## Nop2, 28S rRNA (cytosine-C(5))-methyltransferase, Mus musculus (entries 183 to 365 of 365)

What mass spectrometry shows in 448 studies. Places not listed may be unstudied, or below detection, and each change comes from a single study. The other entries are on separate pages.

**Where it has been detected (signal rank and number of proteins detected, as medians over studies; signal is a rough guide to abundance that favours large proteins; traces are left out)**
  calvaria | rank 2500 of 4600 (1 study)
  liver | rank 2900 of 5700 (44 studies, middle half 2500 to 3200)
  Hoxb8-derived macrophages | rank 2700 of 5100 (2 studies, 2600 to 2800)
  large intestine | rank 3300 of 7300 (1 study)
  MIN6 cells | rank 3500 of 8300 (1 study)
  forebrain excitatory neurons | rank 2700 of 4700 (1 study)
  pancreatic islets | rank 3300 of 7200 (4 studies, 2700 to 3800)
  cortical astrocytes | rank 3200 of 6500 (1 study)
  liver endothelial cells | rank 2500 of 4100 (1 study)
  glomeruli | rank 4100 of 9700 (1 study)
  alveolar macrophages | rank 2600 of 4000 (1 study)
  intestine | rank 3300 of 6200 (2 studies, 2900 to 3600)
  ileum | rank 3300 of 6100 (1 study)
  skeletal muscle | rank 3700 of 7500 (2 studies, 2800 to 4600)
  primary neurons | rank 4100 of 9200 (1 study)
  forebrain | rank 3800 of 7600 (1 study)
  thoracic aorta | rank 3900 of 7900 (1 study)
  cecum | rank 2900 of 4200 (1 study)
  ovary | rank 3800 of 6900 (2 studies, 3600 to 4000)
  retina | rank 3500 of 5900 (2 studies, 2000 to 5000)
  kidney tubules | rank 3800 of 6600 (1 study)
  cardiomyocytes | rank 3600 of 5800 (2 studies, 3200 to 4100)
  kidney | rank 4000 of 6800 (7 studies, 1600 to 4900)
  distal colon | rank 3700 of 6000 (1 study)
  proximal colon | rank 3700 of 5900 (1 study)
  lung | rank 4100 of 7000 (9 studies, middle half 3700 to 4300)
  cerebral cortex | rank 4000 of 6800 (2 studies)
  brain endothelial cells | rank 4200 of 7200 (1 study)
  hippocampus | rank 4300 of 7700 (3 studies, 4300 to 4400)
  striatum | rank 4400 of 7800 (3 studies, 4000 to 4400)
  brown adipose tissue | rank 3700 of 5700 (2 studies, 3300 to 4200)
  brain | rank 4500 of 7700 (8 studies, middle half 3900 to 5200)
  gonadal adipose tissue | rank 4100 of 6400 (1 study)
  heart | rank 4200 of 6500 (3 studies, 2500 to 4500)
  hippocampal neurons | rank 4800 of 8000 (1 study)
  dorsal root ganglion | rank 5200 of 8800 (2 studies, 5100 to 5400)

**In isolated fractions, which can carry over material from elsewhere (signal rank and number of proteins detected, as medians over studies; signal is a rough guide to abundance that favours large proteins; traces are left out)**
  embryonic stem cells, chromatin | rank 77 of 3400 (6 studies, 23 to 140)
  pluripotent stem cells, chromatin | rank 110 of 5600 (1 study)
  epiblast stem cells, chromatin | rank 140 of 4000 (1 study)
  early differentiated embryonic stem cells, chromatin | rank 140 of 4200 (1 study)
  embryonic stem cells, nucleus | rank 190 of 4200 (3 studies, 100 to 470)
  embryonic stem cells, mitotic chromosomes | rank 180 of 3100 (1 study)
  C2C12 cells, nucleus | rank 270 of 5800 (1 study)
  leptotene/zygotene spermatocytes, chromatin | rank 180 of 1700 (1 study)
  embryonic stem cells, nuclear extract | rank 270 of 3200 (2 studies, 63 to 490)
  liver, nuclear extract | rank 400 of 6500 (1 study)
  mesothelial cells, membranes | rank 390 of 6000 (1 study)
  Neuro-2a cells, insoluble fraction | rank 180 of 800 (1 study)
  RAW264.7 osteoclast-like cells, extracellular vesicles | rank 160 of 610 (1 study)
  liver, pericentric heterochromatin | rank 330 of 2100 (1 study)
  small intestinal epithelial cells, membranes | rank 620 of 6400 (1 study)
  embryonic stem cells, acid-extracted histones | rank 270 of 1200 (1 study)
  iKras PDAC cells, RNA-bound proteins (OOPS interface) | rank 370 of 2200 (1 study)
  induced regulatory T cells, cell surface | rank 390 of 2400 (1 study)
  forebrain excitatory neurons, nucleus | rank 390 of 2100 (1 study)
  embryonic fibroblasts, chromatin gradient fraction 2 | rank 420 of 1900 (1 study)
  hepatic stellate cells, membranes | rank 610 of 3900 (1 study)
  liver, nucleus | rank 520 of 2800 (1 study)
  placenta, extracellular vesicles | rank 370 of 1200 (1 study)
  neocortex, polysomes | rank 530 of 2000 (1 study)
  kidney, nuclear extract | rank 1000 of 7200 (1 study)
  embryonic stem cells, cytosol | rank 720 of 3300 (1 study)
  MH-S cells, extracellular vesicles | rank 840 of 4300 (1 study)
  mesothelial cells, cytosol | rank 950 of 4200 (1 study)
  bone marrow, membranes | rank 1400 of 8500 (1 study)
  bone marrow, cytoplasm | rank 1400 of 7300 (1 study)
  stem cells, chromatin | rank 1100 of 4300 (1 study)
  T-cell blasts, exosomes | rank 990 of 3500 (1 study)
  lung, nuclear extract | rank 1700 of 7400 (1 study)

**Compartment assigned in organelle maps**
  nucleus | RAW264.7 cells
  nucleus, non-chromatin | E14TG2a cells

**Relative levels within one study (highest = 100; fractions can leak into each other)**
  blastocyst 100, morula 46, 8-cell embryo 13
  liver 100, kidney 36, brain 25
  blastocyst 100, morula 49, 8-cell embryo 43, 4-cell embryo 19, down to MII oocytes 2
  BV-2 cells 100, microglia 60, cultured microglia 18
  liver 100, kidney 65, brain 49
  small intestine 100, bone marrow 81, spleen 67, stomach 56, down to heart 17
  paw skin 100, dorsal root ganglion 38, dorsal spinal cord 19, sciatic nerve 17
  fractions of neural stem cells: nucleus 100, whole 14, cytosol 7
  fractions of 4T1 cells: small extracellular vesicles 100, 2800 g pellet 57, large extracellular vesicles 47, blebbisomes 36

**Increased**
  8-cell embryo vs 4-cell embryo — mouse oocytes and preimplantation embryos — 2.3-fold (n=3)
  LPS + IL-4 stimulation vs naive — primary B cells from mouse lymph nodes, activated in culture — 4.5-fold (n=3)
  activated vs naive — primary B cells from mouse lymph nodes — 4.6-fold (n=3)
  LPS and IL-4 (24 h) vs naive — CD19+ B cells sorted from lymph nodes of adult C57BL/6 mice — 3.9-fold (n=3)
  anti-CD40 (40 h) vs naive — B cells purified from lymph nodes of adult C57BL/6 mice — 1.8-fold (n=3)
  anti-CD40 + IL-4 (40 h) vs naive — B cells purified from lymph nodes of adult C57BL/6 mice — 3.7-fold (n=3)
  anti-IgM (40 h) vs naive — B cells purified from lymph nodes of adult C57BL/6 mice — 3.3-fold (n=3)
  anti-IgM + anti-CD40 (40 h) vs naive — B cells purified from lymph nodes of adult C57BL/6 mice — 4.1-fold (n=3); this study has 2 more such comparisons
  blastocyst vs full-grown oocyte — blastocysts from C57BL/6J female x PWK/PhJ male mice, cultured in vitro from 8-cell embryos vs full-grown oocytes of C57BL/6J female mice — quantified only in Blastocyst (n=2)
  leukemia with homozygous mutant IL7R vs control pro/pre-B cells — sorted CD45-intermediate B220-intermediate IgM-negative pro- and pre-B cell precursors from bone marrow of mice — 1.6-fold (n=3)
  sorafenib vs DMSO — C2C12 mouse myotubes — 1.6-fold (n=3)
  24 h anti-CD3/CD28 activation vs resting, wild type — naive CD4 T cells sorted from lymph nodes of mice — 2.5-fold (n=3)
  CD3/CD28 activation for 24 h vs non-stimulated, empty vector — primary CD4+ T cells from mice transduced with an empty vector — 1.8-fold (n=4)
  CD3/CD28 activation for 48 h vs non-stimulated, empty vector — primary CD4+ T cells from mice transduced with an empty vector — 2-fold (n=4)
  CD3/CD28 stimulation for 48 h vs not stimulated, Foxk1 knockout — CD8+ T cells from wild-type mice — 2.4-fold (n=4)
  wild-type C. rodentium-attached cells (6 dpi) vs uninfected — EpCAM+ colonic epithelial cells sorted from distal colon of C57BL/6 mice — 1.6-fold (n=3)
  CRM12 C. rodentium-attached cells (6 dpi) vs uninfected — EpCAM+ colonic epithelial cells sorted from distal colon of C57BL/6 mice — 1.8-fold (n=3)
  CYLD-deficient vs wild-type, day 4 of reprogramming — mouse embryonic fibroblasts and early iPSC colonies during reprogramming with Yamanaka factors — 2.1-fold (n=3)
  Pam3CSK4 priming then transfected Kdo2-lipid A vs untreated — immortalized bone-marrow-derived macrophages from mice — 1.5-fold (n=3)
  Pam3CSK4 priming then transfected lipid IVa vs untreated — immortalized bone-marrow-derived macrophages from mice — 1.6-fold (n=3)
  LPS (24 h) vs untreated, in MARCKS knockout cells — immortalized mouse macrophages with CRISPR MARCKS knockout — 1.6-fold (n=3)
  wild-type Citrobacter rodentium infection vs uninfected — intestinal epithelial cells isolated from the colon of mice — 2.1-fold (n=2)
  ischemia-reperfusion injury vs sham, both on control diet — kidney of male mice — 1.6-fold (n=3)
  liver-specific Lonp1 knockout vs wild type — liver of mice — 3.3-fold (n=3)
  low arginine vs normal arginine medium, both with DMSO — mouse MBEC4 brain microvascular endothelial cells — 1.6-fold (n=3)
  low arginine vs normal arginine medium, both with GCN2iB — mouse MBEC4 brain microvascular endothelial cells — 1.5-fold (n=3)
  osmotic stress (sucrose 450 mosm/L, 24 h) vs control medium, both mock transfected — mouse embryonic fibroblast (MEF) cells — 1.5-fold (n=5)
  Ndufs4 knockout vs non-targeting control — allograft tumors of mouse melanoma cells grown in C57BL/6 mice — 1.5-fold (n=4)
  24 h activation with anti-CD3/CD28 vs resting, young mice — naive CD4+ T cells purified from spleens of mice — 6.1-fold (n=3)
  round spermatids vs late diplotene spermatocytes — sorted male germ cells from mouse testis — 1.5-fold (n=3)
  spared nerve injury vs sham surgery, 14 days after — sciatic nerve of 4-week-old male mice — 1.5-fold (n=6)
  activated (CD11a-positive) vs control (CD11a-negative) CD4+ T cells, in wild-type mice — flow-sorted splenic CD4+ T cells from Plasmodium chabaudi-infected mice at day 6 of infection — 2.1-fold (n=3)
  activated (CD11a-positive) vs control (CD11a-negative) CD4+ T cells, in P2rx7 knockout mice — flow-sorted splenic CD4+ T cells from Plasmodium chabaudi-infected mice at day 6 of infection — 2.2-fold (n=3)
  Mov10l1 conditional knockout vs littermate control — testes of adult mice — 1.6-fold (n=5)
  IL-1β and IL-23 (psoriatic) vs IL-7 alone (homeostatic) — in vitro-expanded IL-17-producing γδ T cells from mouse lymph nodes — 1.5-fold (n=12)

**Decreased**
  Myc knockout vs control — splenic follicular B cells from mice, sorted and activated in culture with anti-IgM and IL-4 for 24 h — 2.5-fold (n=3)
  rapamycin vs no rapamycin, both with anti-IgM + anti-CD40 + IL-4 — primary B cells from mouse lymph nodes, activated in culture — 1.7-fold (n=3)
  4 weeks vs 1 week of age — brain of C57BL/6J mice — 2.2-fold (n=9)
  C. rodentium-attached vs non-attached cells, wild-type infection at 6 dpi — EpCAM+ colonic epithelial cells sorted from distal colon of C57BL/6 mice — 1.8-fold (n=3)
  C. rodentium-attached vs non-attached cells, CRM12 infection at 6 dpi — EpCAM+ colonic epithelial cells sorted from distal colon of C57BL/6 mice — 1.5-fold (n=3)
  oxaliplatin (50 uM, 48 h) vs vehicle — cultured dorsal root ganglion explants of adult wild-type mice — 1.7-fold (n=4)
  day 4 neutrophils vs day 0 progenitors, control cells — neutrophils differentiated from mouse Hoxb8 cells for 4 days vs mouse Hoxb8 cell-derived progenitors, before differentiation — 14-fold (n=3)
  differentiated enterocyte-like state (Wnt inhibition with IWP-2) vs crypt-like state (Wnt stimulation with CHIR99021) — mini-gut organoids grown from mouse Lgr5+ intestinal stem cells in Matrigel — 3.2-fold (n=3)
  differentiated (Wnt inhibition, IWP-2) vs crypt-like (Wnt stimulation, CHIR99021) — mini-gut organoids grown in Matrigel from mouse Lgr5+ intestinal stem cells — 3.3-fold (n=3)
  4-OHT-induced Cdk8 deletion (Cdk8/19 knockout) vs ethanol vehicle — small intestinal organoids from VillinCreER T2 Cdk8 flox/flox Cdk19 knockout mice — 1.6-fold (n=3)
  4 weeks vs 1 week of age — kidney of C57BL/6J mice — 1.6-fold (n=10)
  450 mOsm/l medium vs 350 mOsm/l control, both at 37 °C — quiescent primary lung fibroblasts from mice, grown to confluence in culture — 1.4-fold (n=2)
  LPS (100 ng/ml, 24 h) vs untrained — macrophages differentiated in culture from mouse Hoxb8 progenitors with M-CSF — 1.6-fold (n=4)
  poly(I:C) (10 µg/ml, 24 h) vs untrained — macrophages differentiated in culture from mouse Hoxb8 progenitors with M-CSF — 2.2-fold (n=4)
  RNF185 shRNA knockdown vs empty pLKO vector control — mouse prostate cancer MPC3 cells — 1.8-fold (n=3)
  E15.5 vs E14 — neocortex lysate of CD-1 mice — 1.6-fold (n=3)
  postnatal day 5 vs day 2 — oocytes isolated from mouse ovaries — 1.7-fold (n=6)
  postnatal day 10 vs day 5 — oocytes isolated from mouse ovaries — 1.6-fold (n=6)
  postnatal day 15 vs day 10 — oocytes isolated from mouse ovaries — 2.7-fold (n=6)
  early diplotene vs late pachytene spermatocytes — sorted male germ cells from mouse testis — 1.7-fold (n=3)

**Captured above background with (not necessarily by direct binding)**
  TurboID-expressing cells vs untransduced cells, both with biotin and PBS — streptavidin pull-downs of biotinylated proteins from BV-2 mouse microglia expressing TurboID alone vs streptavidin pull-downs of biotinylated proteins from untransduced BV-2 mouse microglia — 2.1-fold (n=3)
  BirA*-Roquin-1 pull-down vs BirA* alone — streptavidin pull-downs of BirA*-fusion proximity labeling in mouse embryonic fibroblasts (MEFs) — 2.9-fold (n=4)
  EdU pulse-chase (2 h) vs DMSO control with 2 h chase — streptavidin pull-downs of EdU-labelled DNA-bound proteins from murine polyomavirus-infected C57 mouse embryonic fibroblasts — 12-fold (n=5)
  Klf2 pull-down vs control pull-down — nuclear extracts of mouse embryonic stem cells incubated with beads — 2.6-fold (n=2, technical repeats)
  TAF3 reader-BASU pull-down vs nuclear BASU alone — streptavidin pull-downs of nuclear lysates from mouse embryonic stem cells expressing BASU-tagged constructs — 3.9-fold (n=4)
  EED pull-down vs control IgG — co-immunoprecipitations from wild-type mouse embryonic stem cells — 3-fold (n=3)
  biotin-MBD2a pull-down vs control pull-down — streptavidin pull-downs from nuclear extracts of mouse embryonic stem cells — 2.9-fold (n=3)
  SNF2H IP in wild-type cells vs mock IP in Snf2h knockout cells — anti-SNF2H pull-downs from mouse embryonic stem cells — 3.8-fold (n=3)
  EU-labelled vs no-EU control, 0 h of NANOG degradation — EU-RNA click-chemistry pull-downs from mouse embryonic stem cells — 2.1-fold (n=3)
  KLF5 antibody pull-down vs IgG control — anti-KLF5 and control IgG immunoprecipitations from mouse E14 embryonic stem cells — quantified only in ESC KLF5 (n=3)
  MCM2-TurboID pull-down vs control — streptavidin pull-downs of biotinylated proteins from S-phase synchronized mouse NIH3T3 cells — 66-fold (n=2)
  POLE3-TurboID pull-down vs control — streptavidin pull-downs of biotinylated proteins from S-phase synchronized mouse NIH3T3 cells — 650-fold (n=2)
  POLE4-TurboID pull-down vs control — streptavidin pull-downs of biotinylated proteins from S-phase synchronized mouse NIH3T3 cells — 180-fold (n=2)
  double-stranded ISD vs single-stranded ISD DNA — nucleic acid affinity pull-downs from lysates of mouse RAW 264.7 macrophages — 7.2-fold (n=4)
  EED pull-down from wild-type vs Eed knockout cells — anti-EED pull-downs from mouse trophoblast stem cells — 3.5-fold (n=3)

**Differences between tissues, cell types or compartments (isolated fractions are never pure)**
  CD11b-high vs CD11b-low precursors, both from control mice — Mus musculus bone marrow monocytes — 1.7-fold lower (n=4)
  brain capillary fraction vs whole brain lysate — Mus musculus — 3-fold higher (n=4)
  villi vs crypts, both pair-fed — Mus musculus — 3-fold lower (n=7)
  kidney vs brain — Mus musculus — 1.4-fold higher (n=2)
  kidney vs liver, ZT4 — Mus musculus nuclear extract — 3-fold lower (n=3)
  kidney vs liver, ZT10 — Mus musculus nuclear extract — 2.9-fold lower (n=3)
  liver vs brain — Mus musculus — 3.9-fold higher (n=2)
  liver vs brain — Mus musculus — 2-fold higher (n=2)
  lung vs liver, ZT7 — Mus musculus nuclear extract — 7-fold lower (n=3)
  lung vs liver, ZT10 — Mus musculus nuclear extract — 3.4-fold lower (n=3)
  nucleus vs whole cell input — mouse neural stem cells — 6.9-fold higher (n=4)
  nucleus vs cytosol — mouse neural stem cells — 12-fold higher (n=4)
  sorted mast cells vs total peritoneal exudate cells — Mus musculus — 1.9-fold lower (n=6)
  exosomes vs parental cell lysate — Mus musculus T-cell blasts — 9-fold lower (n=3)
  TIS vs parental cell lysate — Mus musculus T-cell blasts — 5.4-fold lower (n=3)
  exosomes vs parental cell lysate — Mus musculus T-cell blasts — 2.1-fold lower (n=3)

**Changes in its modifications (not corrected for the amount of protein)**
  S584 and/or T588 phosphorylation (Q922K7): EPO vs untreated, wild-type JAK2 — mouse Ba/F3 pro-B cells expressing JAK2 — 2-fold lower (n=4)
  S584 and/or T588 phosphorylation (Q922K7): 4OHT induction of cRAF-ErT2 (2 h) vs non-induced, both with DMSO — Erk1-knockout, Erk2-null mouse embryonic stem cells expressing analogue-sensitive Erk2 Q103A and inducible cRAF-ErT2 — 1.7-fold higher (n=3)
  S59 phosphorylation (Q922K7): insulin stimulation vs no insulin, both untreated — 3T3-L1 adipocytes differentiated in culture from fibroblasts — 2.9-fold higher (n=4)
  S59 phosphorylation (Q922K7): insulin (100 nM, 10 min) vs no insulin, in control cells — mouse 3T3-L1 adipocytes differentiated in culture — 6.3-fold higher (n=6)
  S59 phosphorylation (Q922K7): insulin (100 nM, 10 min) vs no insulin, in dexamethasone-treated cells — mouse 3T3-L1 adipocytes differentiated in culture — 6.9-fold higher (n=4)
  S59 phosphorylation (Q922K7): insulin (100 nM, 10 min) vs no insulin, in TNF-treated cells — mouse 3T3-L1 adipocytes differentiated in culture — 2.8-fold higher (n=4)
  S59 phosphorylation (Q922K7): insulin (100 nM, 10 min) vs no insulin, in MPQ-treated cells — mouse 3T3-L1 adipocytes differentiated in culture — 5.7-fold higher (n=4); this study has 4 more such comparisons
  S59 phosphorylation (Q922K7): Ybx1 shRNA knockdown vs non-targeting shRNA — mouse Ba/F3 pro-B cells expressing JAK2 V617F — quantified only in Ybx1 knockdown (n=4)
  S59 phosphorylation (Q922K7): HBSS starvation (1 h) vs fed DMEM, in ULK1-re-expressing cells — ULK1/ULK2 double knockout mouse embryonic fibroblasts — 2.7-fold lower (n=5)
  S59 phosphorylation (Q922K7): pilocarpine-induced status epilepticus vs mock treatment, both 4 h after, diazepam given to both — hippocampus of adult male C57BL/6N mice — 1.3-fold higher (n=4)
  S59 phosphorylation (Q922K7): 32 °C vs 37 °C, both in 350 mOsm/l medium — quiescent primary lung fibroblasts from mice, grown to confluence in culture — 2-fold lower (n=2)
  S59 phosphorylation (Q922K7): norepinephrine (30 min) vs untreated — isolated pancreatic islets of mice — 1.3-fold lower (n=3)
  S767 phosphorylation (Q922K7): JAK2 V617F vs wild-type JAK2, both untreated — mouse Ba/F3 pro-B cells expressing JAK2 — 1.7-fold higher (n=4)
  S767 phosphorylation (Q922K7): quizartinib (24 h) vs untreated — mouse Ba/F3 cells expressing FLT3-ITD with the insertion in the juxtamembrane domain — 2.5-fold lower (n=4)
  S767 phosphorylation (Q922K7): HBSS starvation (1 h) vs fed DMEM, in ULK1-re-expressing cells — ULK1/ULK2 double knockout mouse embryonic fibroblasts — 2.6-fold lower (n=5)
  S767 phosphorylation (Q922K7): day 3 vs day 1 after plating, Erk1 R84S — mouse NIH3T3 cell clones stably expressing human Erk1 — 2.8-fold lower (n=3)
  T599 phosphorylation (Q922K7): day 3 vs day 1 after plating, Erk1 R84H — mouse NIH3T3 cell clones stably expressing human Erk1 — 2.6-fold lower (n=3)